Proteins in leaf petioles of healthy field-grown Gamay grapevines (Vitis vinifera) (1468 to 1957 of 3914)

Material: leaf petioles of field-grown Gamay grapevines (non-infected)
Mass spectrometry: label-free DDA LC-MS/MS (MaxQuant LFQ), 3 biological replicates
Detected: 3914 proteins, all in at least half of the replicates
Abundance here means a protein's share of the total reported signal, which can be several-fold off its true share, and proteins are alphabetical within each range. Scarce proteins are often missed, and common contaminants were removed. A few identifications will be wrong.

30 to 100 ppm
26N20_110 GOLD domain-containing protein
B2ZP02 Beta-1,3-glucanase
CCS Uncharacterized protein
clpP ATP-dependent Clp protease proteolytic subunit
GATB Glutamyl-tRNA(Gln) amidotransferase subunit B, chloroplastic/mitochondrial
gdhB Glutamate dehydrogenase
GOR Glutathione reductase (NADPH)
grip28 Putative pectin methylesterase inhibitor
HIR Putative hypersensitive-induced response protein
HT6 Putative hexose transporter
INT2 Putative inositol transporter
L-IDH2 Enoyl reductase (ER) domain-containing protein
nuoI Uncharacterized protein
PDC1 Pyruvate decarboxylase 1
psaC Photosystem I iron-sulfur center
psbE Cytochrome b559 subunit alpha
rps7-A Small ribosomal subunit protein uS7cz/uS7cy
Tl1 Putative thaumatin-like protein
Trx Thioredoxin h
Trxh3 Thioredoxin
Trxh4 Thioredoxin
VITISV_000013 WEB family protein
VITISV_001444 Late embryogenesis abundant protein LEA-2 subgroup domain-containing protein
VITISV_002057 phosphoribosylformylglycinamidine cyclo-ligase
VITISV_002311 Mannosylglycoprotein endo-beta-mannosidase
VITISV_002889 Small nuclear ribonucleoprotein Sm D3
VITISV_003752 FAD-binding PCMH-type domain-containing protein
VITISV_003948 NAD-dependent epimerase/dehydratase domain-containing protein
VITISV_004569 Uncharacterized protein
VITISV_004804 Transmembrane 9 superfamily member
VITISV_005100 PDZ domain-containing protein
VITISV_005451 glutathione transferase
VITISV_006146 CRM domain-containing protein
VITISV_006813 Clp R domain-containing protein
VITISV_007014 Proton pump-interactor 1
VITISV_008621 T-complex protein 1 subunit delta
VITISV_012675 Gamma-interferon-inducible lysosomal thiol reductase
VITISV_013807 MI domain-containing protein
VITISV_013813 MPBQ/MBSQ family SAM-binding methyltransferase profile domain-containing protein
VITISV_014339 Uncoupling protein
VITISV_015143 Uncharacterized protein
VITISV_016426 Acetylornithine deacetylase
VITISV_017244 Uncharacterized protein
VITISV_017884 AP complex subunit sigma
VITISV_018684 Gnk2-homologous domain-containing protein
VITISV_021020 Caffeoyl-CoA O-methyltransferase
VITISV_021998 Uncharacterized protein
VITISV_023861 Thaumatin-like protein
VITISV_024612 ATP-dependent Clp protease proteolytic subunit
VITISV_024946 Calcium-transporting ATPase
VITISV_025505 NADP-dependent oxidoreductase domain-containing protein
VITISV_025978 Endoglucanase
VITISV_026189 Barwin domain-containing protein
VITISV_027687 Uncharacterized protein
VITISV_027896 Plasma membrane ATPase
VITISV_028234 Multicopper oxidase LPR1
VITISV_029074 Galactokinase N-terminal domain-containing protein
VITISV_030012 Uncharacterized protein
VITISV_031264 Reverse transcriptase domain-containing protein
VITISV_032961 MBD domain-containing protein
VITISV_034556 Xaa-Pro dipeptidyl-peptidase-like domain-containing protein
VITISV_034578 t-SNARE coiled-coil homology domain-containing protein
VITISV_036229 Serine aminopeptidase S33 domain-containing protein
VITISV_036396 NADH dehydrogenase [ubiquinone] flavoprotein 2, mitochondrial
VITISV_038204 Integrase catalytic domain-containing protein
VITISV_038571 NAP1-related protein 2
VITISV_038875 ADP-ribosylation factor
VITISV_039450 UspA domain-containing protein
VITISV_040172 DUF7705 domain-containing protein
VITISV_042594 ATP synthase subunit b', chloroplastic
VITISV_043709 non-specific serine/threonine protein kinase
VIT_00s0204g00170 Light-harvesting complex-like protein 3 isotype 2, chloroplastic
VIT_00s0204g00220 ATP-dependent Clp protease proteolytic subunit
VIT_00s0207g00250 Synechocystis YCF37
VIT_00s0216g00020 Hexosyltransferase
VIT_00s0220g00180 beta-N-acetylhexosaminidase
VIT_00s0231g00040 RIN4 pathogenic type III effector avirulence factor Avr cleavage site domain-containing protein
VIT_00s0231g00070 Cytochrome b561 and DOMON domain-containing protein
VIT_00s0264g00040 procollagen-proline 4-dioxygenase
VIT_00s0283g00030 Calnexin-like 1
VIT_00s0301g00190 beta-galactosidase
VIT_00s0323g00060 Pectinesterase inhibitor domain-containing protein
VIT_00s0323g00080 Elongation factor G, chloroplastic
VIT_00s0386g00020 Cytochrome c oxidase subunit 6a, mitochondrial
VIT_00s0454g00010 Subtilisin-like protease SBT5.3
VIT_00s0612g00020 Mitochondrial pyruvate carrier
VIT_00s2349g00010 Mitochondrial uncoupling protein 5
VIT_01s0010g02290 SHSP domain-containing protein
VIT_01s0010g02570 FAD-binding domain-containing protein
VIT_01s0010g03620 Chlorophyll a-b binding protein, chloroplastic
VIT_01s0011g00210 Cytochrome b5 heme-binding domain-containing protein
VIT_01s0011g00250 Probable 6-phosphogluconolactonase
VIT_01s0011g00370 Protein SPIRAL1-like 1
VIT_01s0011g00620 14-3-3 domain-containing protein
VIT_01s0011g01160 Haloacid dehalogenase-like hydrolase domain-containing protein 3
VIT_01s0011g02040 Putative splicing factor 3A subunit 1
VIT_01s0011g03590 Large ribosomal subunit protein uL15/eL18 domain-containing protein
VIT_01s0011g04500 FAD-binding FR-type domain-containing protein
VIT_01s0011g06130 Endoplasmic reticulum transmembrane protein
VIT_01s0011g06610 Glutamate decarboxylase
VIT_01s0026g01300 Glucose/Sorbosone dehydrogenase domain-containing protein
VIT_01s0026g01970 RRM domain-containing protein
VIT_01s0026g02620 Expansin
VIT_01s0127g00590 protein-disulfide reductase
VIT_01s0137g00390 Protein SIEVE ELEMENT OCCLUSION B
VIT_01s0137g00430 Glycoside hydrolase family 5 domain-containing protein
VIT_01s0137g00710 Uncharacterized protein
VIT_01s0146g00070 Ketoreductase domain-containing protein
VIT_01s0150g00060 Heme-binding protein 2
VIT_01s0150g00160 Cytochrome b-c1 complex subunit Rieske, mitochondrial
VIT_01s0150g00200 Peptidylprolyl isomerase
VIT_01s0150g00640 Uncharacterized protein
VIT_01s0182g00030 GOLD domain-containing protein
VIT_01s0244g00170 Light-regulated protein
VIT_02s0012g02050 Plastid lipid-associated protein/fibrillin conserved domain-containing protein
VIT_02s0012g02780 Cytochrome b5 heme-binding domain-containing protein
VIT_02s0025g00130 PLAC8 family protein
VIT_02s0025g01460 Uncharacterized protein
VIT_02s0025g01570 Dynamin-related protein 5A
VIT_02s0025g01580 UDP-glucose 4-epimerase
VIT_02s0025g02010 PCI domain-containing protein
VIT_02s0025g03210 Transmembrane protein 120-like
VIT_02s0025g03270 Uncharacterized protein
VIT_02s0025g03780 Remorin
VIT_02s0025g04580 3-hydroxy-3-methylglutaryl coenzyme A synthase
VIT_02s0025g04610 Uncharacterized protein
VIT_02s0025g05130 AT-hook motif nuclear-localized protein
VIT_02s0033g00930 Single-stranded DNA-binding protein, mitochondrial
VIT_02s0033g01150 Lunapark zinc ribbon domain-containing protein
VIT_02s0033g01330 ACB domain-containing protein
VIT_02s0154g00100 transaldolase
VIT_02s0154g00350 L-lactate dehydrogenase
VIT_02s0234g00100 Ubiquitin carboxyl-terminal hydrolase
VIT_02s0236g00030 Bifunctional inhibitor/plant lipid transfer protein/seed storage helical domain-containing protein
VIT_03s0017g01690 Uncharacterized protein
VIT_03s0038g00460 SH3 domain-containing protein
VIT_03s0038g00750 Ubiquitin fusion degradation protein 1-like
VIT_03s0038g00800 NADP-dependent oxidoreductase domain-containing protein
VIT_03s0038g00970 Dynamin-related protein 3A
VIT_03s0038g02280 Senescence domain-containing protein
VIT_03s0038g03220 LysM domain-containing protein
VIT_03s0038g03270 non-specific serine/threonine protein kinase
VIT_03s0038g04620 NmrA-like domain-containing protein
VIT_03s0038g04680 NmrA-like domain-containing protein
VIT_03s0063g00200 PI-PLC X domain-containing protein
VIT_03s0063g00400 Alpha-amylase
VIT_03s0063g00830 Alpha/beta hydrolase fold-3 domain-containing protein
VIT_03s0063g00860 Carboxypeptidase
VIT_03s0063g01970 Globin domain-containing protein
VIT_03s0063g02030 4-hydroxy-3-methylbut-2-enyl diphosphate reductase
VIT_03s0063g02120 NAD(P)H dehydrogenase (quinone)
VIT_03s0063g02620 Uncharacterized protein
VIT_03s0088g01040 Aminotransferase class I/classII large domain-containing protein
VIT_03s0091g00430 DM2 domain-containing protein
VIT_03s0091g00700 ATP-dependent Clp protease proteolytic subunit
VIT_03s0091g00970 ADP-ribosylation factor-like protein 8a
VIT_03s0097g00600 PB1 domain-containing protein
VIT_03s0132g00200 methylmalonate-semialdehyde dehydrogenase (CoA acylating)
VIT_03s0180g00050 DNA-directed RNA polymerase RpoA/D/Rpb3-type domain-containing protein
VIT_03s0180g00090 Uncharacterized protein
VIT_03s0180g00280 Glycosyltransferase
VIT_04s0008g00760 PITH domain-containing protein
VIT_04s0008g01200 Translation machinery-associated protein 22
VIT_04s0008g01490 SHSP domain-containing protein
VIT_04s0008g02840 Putative gamma-glutamylcyclotransferase
VIT_04s0008g03210 Lachrymatory-factor synthase
VIT_04s0008g03350 Protein unc-13-like
VIT_04s0008g03600 Tocopherol cyclase, chloroplastic
VIT_04s0008g03930 RD22-like protein
VIT_04s0008g05330 RNA helicase
VIT_04s0008g06210 Flotillin-like
VIT_04s0008g06720 protein-serine/threonine phosphatase
VIT_04s0008g07070 Eukaryotic translation initiation factor 3 subunit B
VIT_04s0023g00670 W2 domain-containing protein
VIT_04s0023g00740 Thioredoxin domain-containing protein
VIT_04s0023g01990 pantetheine-phosphate adenylyltransferase
VIT_04s0023g03750 L-ascorbate peroxidase
VIT_04s0044g00560 Histone H3
VIT_04s0079g00230 Sucrose synthase
VIT_04s0079g00610 UspA domain-containing protein
VIT_04s0210g00180 Isopropylmalate dehydrogenase-like domain-containing protein
VIT_04s0210g00220 Ubiquitin-like domain-containing protein
VIT_05s0020g00840 Late embryogenesis abundant protein D-29
VIT_05s0020g00970 1,4-dihydroxy-2-naphthoyl-CoA thioesterase 1
VIT_05s0020g01480 40S ribosomal protein S21
VIT_05s0020g04800 H15 domain-containing protein
VIT_05s0029g00480 Protein ECERIFERUM 26-like
VIT_05s0029g00680 beta-galactosidase
VIT_05s0049g01840 Pre-mRNA-processing factor 19
VIT_05s0062g00980 NADP-dependent oxidoreductase domain-containing protein
VIT_05s0062g01190 Pirin-like protein
VIT_05s0077g00560 Carboxypeptidase
VIT_05s0077g01430 Importin subunit alpha
VIT_05s0077g01760 Rhamnogalacturonase A/B/Epimerase-like pectate lyase domain-containing protein
VIT_05s0077g02070 Large ribosomal subunit protein uL15/eL18 domain-containing protein
VIT_05s0094g00150 Membrane-associated 30 kDa protein, chloroplastic
VIT_05s0094g01240 EF-hand domain-containing protein
VIT_05s0102g00560 RRM domain-containing protein
VIT_05s0102g00730 Protein YIF1B
VIT_05s0102g01120 BZIP domain-containing protein
VIT_05s0102g01160 RRM domain-containing protein
VIT_05s0136g00290 Vesicle-associated membrane protein 726
VIT_06s0004g00720 glucan endo-1,3-beta-D-glucosidase
VIT_06s0004g00980 Dirigent protein
VIT_06s0004g02840 60S ribosomal protein L12
VIT_06s0004g04200 Ras-related protein RABE1c
VIT_06s0004g04390 UDP-glucuronate decarboxylase
VIT_06s0004g04430 E2 ubiquitin-conjugating enzyme
VIT_06s0004g04510 Heat shock cognate 70 kDa protein
VIT_06s0004g04860 Expansin
VIT_06s0004g05810 non-specific serine/threonine protein kinase
VIT_06s0004g06140 Large ribosomal subunit protein uL4c
VIT_06s0004g06170 Thylakoid soluble phosphoprotein TSP9
VIT_06s0004g06340 NAD(P)H dehydrogenase (quinone)
VIT_06s0004g06860 Clathrin heavy chain
VIT_06s0004g07060 E1 ubiquitin-activating enzyme
VIT_06s0004g08180 Eukaryotic translation initiation factor 2 subunit beta
VIT_06s0004g08410 Bis(5'-adenosyl)-triphosphatase
VIT_06s0009g01320 L-ascorbate oxidase
VIT_06s0009g02230 Cysteine proteinase inhibitor
VIT_06s0009g02770 RRM domain-containing protein
VIT_06s0061g00450 4-coumarate--CoA ligase-like 7
VIT_06s0061g00540 Vacuolar protein sorting-associated protein 24-like 1
VIT_06s0061g01030 Peptidase A1 domain-containing protein
VIT_06s0061g01120 UDP-glucuronate decarboxylase
VIT_06s0080g00160 Protein suppressor of K(+) transport growth defect 1
VIT_06s0080g00680 Uncharacterized protein
VIT_06s0080g01230 DnaJ protein-like
VIT_07s0005g00560 60S ribosomal protein L22-2
VIT_07s0005g00690 Large ribosomal subunit protein uL15/eL18 domain-containing protein
VIT_07s0005g00700 soluble epoxide hydrolase
VIT_07s0005g01400 Uncharacterized protein
VIT_07s0005g02990 t-SNARE coiled-coil homology domain-containing protein
VIT_07s0005g04130 Acid phosphatase 1
VIT_07s0005g04600 Alcohol dehydrogenase class-III
VIT_07s0005g04700 7,8-dihydroneopterin aldolase
VIT_07s0005g04860 Glutaredoxin domain-containing protein
VIT_07s0005g05850 Uncharacterized protein
VIT_07s0031g00330 PI-PLC X domain-containing protein
VIT_07s0031g00350 caffeoyl-CoA O-methyltransferase
VIT_07s0031g00490 PI-PLC X domain-containing protein
VIT_07s0031g02220 Uncharacterized protein
VIT_07s0104g00160 Small nuclear ribonucleoprotein Sm D1
VIT_07s0104g00520 WPP domain-containing protein
VIT_07s0104g00840 non-specific serine/threonine protein kinase
VIT_07s0104g01830 glutathione transferase
VIT_07s0129g00360 Peroxidase
VIT_07s0130g00250 Extradiol ring-cleavage dioxygenase
VIT_07s0130g00480 Protein fatty acid export 2, chloroplastic
VIT_07s0141g00660 Signal recognition particle 9 kDa protein
VIT_07s0141g00930 Cysteine-rich repeat secretory protein 55
VIT_08s0007g00760 Thaumatin-like protein
VIT_08s0007g01100 uracil phosphoribosyltransferase
VIT_08s0007g01340 PI31 proteasome regulator N-terminal domain-containing protein
VIT_08s0007g01430 Universal stress protein PHOS32
VIT_08s0007g01660 Protein SSUH2-like
VIT_08s0007g01680 Neutral ceramidase
VIT_08s0007g01790 DEX1 C-terminal domain-containing protein
VIT_08s0007g02300 Charged multivesicular body protein 5
VIT_08s0007g02470 Aspartic proteinase nepenthesin-2
VIT_08s0007g02620 40S ribosomal protein S17
VIT_08s0007g02840 Uncharacterized protein
VIT_08s0007g02900 Peptidyl-prolyl cis-trans isomerase
VIT_08s0007g03020 40S ribosomal protein S14
VIT_08s0007g03130 Small nuclear ribonucleoprotein G
VIT_08s0007g04950 Xyloglucan endotransglucosylase/hydrolase
VIT_08s0007g05710 FAD-binding PCMH-type domain-containing protein
VIT_08s0007g07010 60S ribosomal protein L21-1
VIT_08s0007g07260 Tubulin alpha chain
VIT_08s0007g07460 CCT-theta
VIT_08s0007g07660 Ricin B-like lectin EULS3
VIT_08s0007g08390 Uncharacterized protein
VIT_08s0007g08990 Uncharacterized protein
VIT_08s0032g01180 RRM domain-containing protein
VIT_08s0040g01910 V-type proton ATPase subunit G
VIT_08s0040g01970 FAS1 domain-containing protein
VIT_08s0040g02200 Peroxidase
VIT_08s0040g02980 THO1-MOS11 C-terminal domain-containing protein
VIT_08s0040g03130 Type II peroxiredoxin 2
VIT_08s0056g00620 V-type proton ATPase subunit E
VIT_08s0105g00590 Chlorophyll synthase, chloroplastic
VIT_09s0002g00170 AAA+ ATPase domain-containing protein
VIT_09s0002g00570 GDSL esterase/lipase 1
VIT_09s0002g02230 NDR1/HIN1-like protein 13
VIT_09s0002g02240 Chaperonin CPN60-like 2, mitochondrial
VIT_09s0002g03930 RuBisCO large subunit-binding protein subunit beta, chloroplastic
VIT_09s0002g04220 Ras-related protein Rab7
VIT_09s0002g04440 Ribosomal protein L37
VIT_09s0002g04750 MAR-binding filament-like protein 1-1
VIT_09s0002g06980 PIFI-like Ig-like domain-containing protein
VIT_09s0002g08510 Expansin-B15
VIT_09s0018g01610 Nuclear protein
VIT_09s0018g01780 ACT domain-containing protein ACR
VIT_09s0018g01930 ATP synthase subunit epsilon, mitochondrial
VIT_09s0070g00370 DUF7906 domain-containing protein
VIT_09s0070g00380 Activator of Hsp90 ATPase AHSA1-like N-terminal domain-containing protein
VIT_09s0096g00090 Heat shock 70 kDa protein 17
VIT_10s0003g00620 GDSL esterase/lipase
VIT_10s0003g00990 pyruvate decarboxylase
VIT_10s0003g01610 Ras-related protein RIC2
VIT_10s0003g02720 X8 domain-containing protein
VIT_10s0003g02740 GBF-interacting protein 1 N-terminal domain-containing protein
VIT_10s0003g02760 Coatomer subunit zeta
VIT_10s0003g03250 DUF642 domain-containing protein
VIT_10s0003g03300 DUF538 domain-containing protein
VIT_10s0003g03380 Tetratricopeptide repeat protein
VIT_10s0003g03860 K Homology domain-containing protein
VIT_10s0003g05020 Obg-like ATPase 1
VIT_10s0003g05630 Coatomer subunit epsilon
VIT_10s0042g00170 TCP domain-containing protein
VIT_10s0042g00800 26S proteasome non-ATPase regulatory subunit 1 homolog
VIT_10s0071g00670 EF-hand domain-containing protein
VIT_10s0071g00860 Leucine-rich repeat-containing N-terminal plant-type domain-containing protein
VIT_10s0071g01060 Pyruvate kinase
VIT_10s0092g00050 Large ribosomal subunit protein bL17c
VIT_10s0116g00300 NDR1/HIN1-like protein 26
VIT_10s0116g00670 CTLH domain-containing protein
VIT_10s0116g01040 Stigma-specific STIG1-like protein 3
VIT_10s0116g01640 glucan endo-1,3-beta-D-glucosidase
VIT_10s0116g01780 Peroxidase
VIT_10s0116g01800 non-specific serine/threonine protein kinase
VIT_11s0016g00760 Ubiquinone biosynthesis protein
VIT_11s0016g01730 Uncharacterized protein
VIT_11s0016g01770 mitogen-activated protein kinase kinase
VIT_11s0016g01870 Acetyltransferase component of pyruvate dehydrogenase complex
VIT_11s0016g02050 Nucleosome assembly protein 12
VIT_11s0016g02170 Histone-binding protein RBBP4-like N-terminal domain-containing protein
VIT_11s0016g02520 Saposin B-type domain-containing protein
VIT_11s0016g03290 SKI-interacting protein SKIP SNW domain-containing protein
VIT_11s0016g05300 heme oxygenase (biliverdin-producing)
VIT_11s0016g05320 Peroxidase
VIT_11s0037g00210 Transmembrane 9 superfamily member
VIT_11s0037g00510 Heat shock 70 kDa protein
VIT_11s0037g00520 Translation initiation factor IF-3
VIT_11s0052g00260 Glycolipid transfer protein domain-containing protein
VIT_11s0052g00860 glycerol-1-phosphatase
VIT_11s0052g01090 4-coumarate--CoA ligase
VIT_11s0118g00200 Sucrose-phosphate synthase
VIT_11s0118g00240 Purple acid phosphatase
VIT_11s0118g00420 Heparanase-like protein 3
VIT_11s0118g00500 Protein OS-9 homolog
VIT_11s0149g00030 Transmembrane 9 superfamily member
VIT_11s0149g00220 60S ribosomal protein L39
VIT_11s0149g00280 GH18 domain-containing protein
VIT_12s0028g00930 glutathione transferase
VIT_12s0028g02180 phosphoenolpyruvate carboxylase
VIT_12s0028g02220 UBC core domain-containing protein
VIT_12s0028g02440 Uncharacterized protein
VIT_12s0028g03130 26S proteasome non-ATPase regulatory subunit 2 homolog
VIT_12s0028g03780 Riboflavin synthase
VIT_12s0028g03800 GPI-anchored protein LLG1-like domain-containing protein
VIT_12s0034g00080 Glycosyltransferase
VIT_12s0034g01210 Plastid lipid-associated protein/fibrillin conserved domain-containing protein
VIT_12s0035g01210 Cytochrome c domain-containing protein
VIT_12s0035g01740 dynamin GTPase
VIT_12s0055g01100 3-hydroxyacyl-[acyl-carrier-protein] dehydratase
VIT_12s0057g01270 AMP-dependent synthetase/ligase domain-containing protein
VIT_12s0057g01280 RRM domain-containing protein
VIT_12s0057g01450 Subtilisin-like protease SBT5.3
VIT_12s0057g01530 Transmembrane 9 superfamily member
VIT_12s0059g00270 NADPH-protochlorophyllide oxidoreductase
VIT_12s0059g01060 Fatty acid hydroperoxide lyase 1
VIT_12s0059g02250 Large ribosomal subunit protein uL6c
VIT_12s0121g00230 Fibronectin type III-like domain-containing protein
VIT_12s0142g00090 ribose-phosphate diphosphokinase
VIT_12s0142g00420 HMA domain-containing protein
VIT_12s0178g00200 Actin-101
VIT_13s0019g00860 15.7 kDa heat shock protein, peroxisomal
VIT_13s0019g00910 E2 ubiquitin-conjugating enzyme
VIT_13s0019g01090 Triosephosphate isomerase, cytosolic
VIT_13s0019g01660 Uncharacterized protein
VIT_13s0019g02650 NHP2-like protein 1
VIT_13s0019g04080 Protein transport protein Sec61 subunit beta
VIT_13s0019g04140 Chlorophyll a-b binding protein, chloroplastic
VIT_13s0019g04190 Chorismate synthase
VIT_13s0019g04240 Protein disulfide isomerase-like 1-4
VIT_13s0019g04300 60S ribosomal protein L12
VIT_13s0019g04680 Ras-related protein RABF1
VIT_13s0019g05250 Malate dehydrogenase [NADP], chloroplastic
VIT_13s0064g00160 Protein RETICULATA-related 4, chloroplastic
VIT_13s0064g00460 DUF642 domain-containing protein
VIT_13s0067g01510 Bacterial surface antigen (D15) domain-containing protein
VIT_13s0067g02030 Protein kinase domain-containing protein
VIT_13s0073g00580 Small nuclear ribonucleoprotein-associated protein
VIT_13s0074g00210 Pyruvate kinase
VIT_13s0101g00410 Vesicle-associated membrane protein 727
VIT_13s0158g00080 Carboxypeptidase
VIT_14s0006g01250 C2 domain-containing protein
VIT_14s0006g02010 cAMP-regulated phosphoprotein 19-related protein
VIT_14s0006g02020 NADH dehydrogenase [ubiquinone] iron-sulfur protein 1, mitochondrial
VIT_14s0006g03200 T-complex protein 1 subunit zeta 1
VIT_14s0030g01820 ER membrane protein complex subunit 2
VIT_14s0060g02270 TCTP domain-containing protein
VIT_14s0060g02410 ACB domain-containing protein
VIT_14s0066g00100 Protein SIEVE ELEMENT OCCLUSION B
VIT_14s0066g00560 60S ribosomal protein L27a-3
VIT_14s0066g02550 Plasma membrane ATPase
VIT_14s0068g00720 Ribonuclease
VIT_14s0068g01690 Transcription factor TCP20
VIT_14s0081g00500 H15 domain-containing protein
VIT_14s0083g00300 Transmembrane protein 33-like
VIT_14s0083g01130 PI-PLC X domain-containing protein
VIT_14s0108g01040 K Homology domain-containing protein
VIT_14s0108g01330 Chorismate mutase
VIT_14s0108g01500 Clp R domain-containing protein
VIT_14s0128g00080 GDSL esterase/lipase
VIT_14s0171g00130 Ribulose-phosphate 3-epimerase
VIT_14s0171g00330 Cytochrome c domain-containing protein
VIT_14s0219g00150 Succinate dehydrogenase [ubiquinone] iron-sulfur subunit, mitochondrial
VIT_15s0021g02200 Nucleoporin NSP1-like C-terminal domain-containing protein
VIT_15s0021g02480 Ribosomal protein L15
VIT_15s0021g02520 Uncharacterized protein
VIT_15s0046g02040 CAAX prenyl protease
VIT_15s0046g02200 Exocyst complex component SEC10b
VIT_15s0046g02550 Gibberellin 20-oxidase-like protein
VIT_15s0046g03030 C2 domain-containing protein
VIT_15s0048g00220 MSP domain-containing protein
VIT_15s0048g01210 Subtilisin-like protease SBT4.14
VIT_15s0048g02230 Calcineurin-like phosphoesterase domain-containing protein
VIT_15s0048g02240 Calcineurin-like phosphoesterase domain-containing protein
VIT_16s0022g00680 Monocopper oxidase-like protein SKS1
VIT_16s0039g01610 V-type proton ATPase subunit H
VIT_16s0039g01650 WEB family protein, chloroplastic
VIT_16s0039g02550 Late embryogenesis abundant protein
VIT_16s0050g00490 Tripeptidyl-peptidase 2
VIT_16s0050g00830 BAHD acyltransferase DCR
VIT_16s0050g02570 protein-serine/threonine phosphatase
VIT_16s0098g00370 Uncharacterized protein
VIT_16s0098g01370 RRM domain-containing protein
VIT_16s0100g00290 L-idonate 5-dehydrogenase
VIT_17s0000g00160 glycine--tRNA ligase
VIT_17s0000g00280 Uncharacterized protein
VIT_17s0000g00900 glutamate-1-semialdehyde 2,1-aminomutase
VIT_17s0000g02250 FAD-binding domain-containing protein
VIT_17s0000g02320 Prostaglandin E synthase 2
VIT_17s0000g03570 Small nuclear ribonucleoprotein E
VIT_17s0000g04010 Actin-related protein 4
VIT_17s0000g04660 Agmatine deiminase
VIT_17s0000g05230 Uncharacterized protein
VIT_17s0000g05860 ABC transporter domain-containing protein
VIT_17s0000g06420 J domain-containing protein
VIT_17s0000g06580 Vesicle transport v-SNARE N-terminal domain-containing protein
VIT_17s0000g07640 Uncharacterized protein
VIT_17s0000g08870 Neprosin PEP catalytic domain-containing protein
VIT_17s0000g09870 MI domain-containing protein
VIT_17s0000g10280 Nucleoside diphosphate kinase
VIT_18s0001g01140 Peroxidase
VIT_18s0001g01180 TOM1-like protein 4
VIT_18s0001g01640 UTP-monosaccharide-1-phosphate uridylyltransferase
VIT_18s0001g02420 Aspartic proteinase Asp1
VIT_18s0001g03580 Ubiquitin-fold modifier 1
VIT_18s0001g04790 Peptidase A1 domain-containing protein
VIT_18s0001g05030 Uncharacterized protein
VIT_18s0001g05630 K Homology domain-containing protein
VIT_18s0001g06170 Protein EXORDIUM
VIT_18s0001g06850 Peroxidase
VIT_18s0001g07280 Glucose-6-phosphate isomerase
VIT_18s0001g07870 GCK domain-containing protein
VIT_18s0001g09220 adenine phosphoribosyltransferase
VIT_18s0001g10330 Subtilisin-like protease SBT1.9
VIT_18s0001g10560 Protein WEAK CHLOROPLAST MOVEMENT UNDER BLUE LIGHT 1
VIT_18s0001g11150 Peptidase S9 prolyl oligopeptidase catalytic domain-containing protein
VIT_18s0001g12780 ornithine carbamoyltransferase
VIT_18s0001g12850 50S ribosomal protein L31
VIT_18s0001g13270 Uncharacterized protein
VIT_18s0001g13360 WAT1-related protein
VIT_18s0001g14360 Tubulin beta chain
VIT_18s0001g14450 Ferredoxin--NADP reductase
VIT_18s0001g15360 PsbP C-terminal domain-containing protein
VIT_18s0001g15550 Carboxypeptidase
VIT_18s0072g01000 Dihydrolipoamide acetyltransferase component of pyruvate dehydrogenase complex
VIT_18s0089g00930 DNA repair RAD52-like protein 1, mitochondrial
VIT_18s0117g00130 Inhibitor I9 domain-containing protein
VIT_18s0122g00460 CP12 domain-containing protein
VIT_19s0014g00400 Large ribosomal subunit protein uL13c
VIT_19s0014g00410 Uncharacterized protein
VIT_19s0014g01330 Uroporphyrinogen decarboxylase
VIT_19s0014g01460 UBC core domain-containing protein
VIT_19s0014g01710 EF-hand domain-containing protein
VIT_19s0014g01820 Ras-related protein RABA1f
VIT_19s0014g01890 Enoyl reductase (ER) domain-containing protein
VIT_19s0014g02750 Vesicle-fusing ATPase
VIT_19s0014g03660 Chlorophyll a-b binding protein, chloroplastic
VIT_19s0015g01200 EF-hand domain-containing protein
VIT_19s0090g00410 Uncharacterized protein
VIT_19s0090g01610 C2 domain-containing protein
VIT_19s0090g01660 RRM domain-containing protein
VIT_19s0090g01760 NADH-ubiquinone oxidoreductase 21kDa subunit N-terminal domain-containing protein
VIT_19s0177g00220 Electron transfer flavoprotein subunit alpha
VIT_19s0177g00360 Trafficking protein particle complex subunit